Title: Iyd Iodotyrosine deiodinase 1 in Mus musculus

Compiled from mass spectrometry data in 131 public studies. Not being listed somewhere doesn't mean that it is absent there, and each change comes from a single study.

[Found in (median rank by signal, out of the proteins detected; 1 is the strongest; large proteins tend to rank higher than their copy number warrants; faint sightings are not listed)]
- hepatocytes; #860 of 5300 (4 studies, 710 to 1700)
- primary hepatocytes; #1100 of 4900 (2 studies, 1000 to 1100)
- liver; #1100 of 4800 (88 studies, middle half 890 to 1300)
- pancreas; #1500 of 7400 (2 studies, 1100 to 1900)
- gastric epithelial cells; #1400 of 4400 (1 study)
- kidney tubules; #1800 of 6100 (2 studies, 1700 to 1900)
- glomerulus; #2200 of 7200 (2 studies, 1800 to 2700)
- kidney; #2000 of 5700 (21 studies, middle half 1700 to 2300)
- intestinal epithelial cells; #2500 of 7300 (1 study)
- stomach; #2600 of 7700 (3 studies, 1600 to 3000)
- alveolar type 2 cells; #2500 of 3700 (1 study)
- intestine; #3100 of 5300 (2 studies, 1400 to 4800)
- lung; #3900 of 7900 (3 studies, 3200 to 4200)
- liver-recruited macrophages; #3000 of 4600 (1 study)
- small intestine epithelium; #3100 of 4900 (1 study)
- MIN6 cells; #4200 of 8300 (1 study)
- brain; #4800 of 11000 (1 study)
- colon epithelium (Mus musculus with Citrobacter rodentium); #3900 of 6300 (1 study)
- kidney glomerulus; #4700 of 8800 (1 study)
- glomeruli; #5200 of 9700 (1 study)

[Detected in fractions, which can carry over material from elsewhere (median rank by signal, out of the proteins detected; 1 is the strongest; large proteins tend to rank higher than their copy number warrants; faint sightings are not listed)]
- liver, mitochondria; #460 of 2700 (1 study)
- liver, cytoplasm; #750 of 6600 (1 study)
- primary hepatocytes, insoluble fraction; #560 of 2200 (1 study)
- liver, membranes; #770 of 3500 (1 study)
- liver, nuclear extract; #1500 of 6500 (1 study)

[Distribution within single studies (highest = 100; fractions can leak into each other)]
- liver 100, kidney 44, brain 10
- liver 100, kidney 71, brain 29
- liver 100, kidney 100, stomach 87, small intestine 34, down to large intestine 16

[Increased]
- EpCAM+ colonic epithelial cells sorted from distal colon of C57BL/6 mice | C. rodentium-attached vs non-attached cells, CRM12 infection at 6 dpi | 1.4-fold (n=3)
- hippocampus of 10-week-old male mice | CMTR1 conditional knockout (Emx1-Cre) vs wild type | 1.5-fold (n=4)
- mini-gut organoids grown from mouse Lgr5+ intestinal stem cells in Matrigel | differentiated enterocyte-like state (Wnt inhibition with IWP-2) vs crypt-like state (Wnt stimulation with CHIR99021) | 42-fold (n=3)
- mini-gut organoids grown in Matrigel from mouse Lgr5+ intestinal stem cells | differentiated (Wnt inhibition, IWP-2) vs crypt-like (Wnt stimulation, CHIR99021) | 63-fold (n=3)
- kidney of C57BL/6J mice | 4 weeks vs 1 week of age | 3.5-fold (n=10)
- cytoplasmic fraction of livers from 3-month-old C57BL/6 mice | hepatocyte-specific Atg7 knockout vs control | 1.8-fold
- cytoplasmic fraction of livers from 3-month-old C57BL/6 mice | hepatocyte Atg7 knockout with p62 T352A vs control | 1.6-fold

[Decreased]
- EpCAM+ colonic epithelial cells sorted from distal colon of C57BL/6 mice | wild-type C. rodentium-attached cells (6 dpi) vs uninfected | 4.8-fold (n=3)
- EpCAM+ colonic epithelial cells sorted from distal colon of C57BL/6 mice | CRM12 C. rodentium-attached cells (6 dpi) vs uninfected | 2.8-fold (n=3)
- kidney of adult mice | unilateral ureteral obstruction vs sham operation | 6-fold (n=5)
- kidney of wild-type mice | potassium-deficient diet vs normal diet | 3.5-fold (n=3)
- kidney of adult male C57BL/6 mice | sepsis-associated acute kidney injury vs sepsis without kidney injury, both 24 h after LPS | 1.6-fold (n=6)
- liver of mice | liver-specific Lonp1 knockout vs wild type | 2.2-fold (n=3)

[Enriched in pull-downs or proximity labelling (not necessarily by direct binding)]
- pull-downs with avidin beads from mouse liver lysate | RACK2 pull-down vs beads without RACK2 | 4.1-fold (n=2)

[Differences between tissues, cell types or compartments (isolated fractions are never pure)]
- Mus musculus | kidney vs brain | 4.5-fold higher (n=2)
- Mus musculus | kidney vs brain | 2.4-fold higher (n=2)
- Mus musculus nuclear extract | kidney vs liver, ZT4 | 2.4-fold lower (n=3)
- Mus musculus nuclear extract | kidney vs liver, ZT7 | 3.2-fold lower (n=3)
- Mus musculus | Lgr5-high cells vs Lgr5-low cells | 2.8-fold lower (n=12)
- Mus musculus | liver vs brain | 10-fold higher (n=2)
- Mus musculus | liver vs brain | 3.4-fold higher (n=2)
- Mus musculus membranes | lung vs liver | 9.9-fold lower (n=3)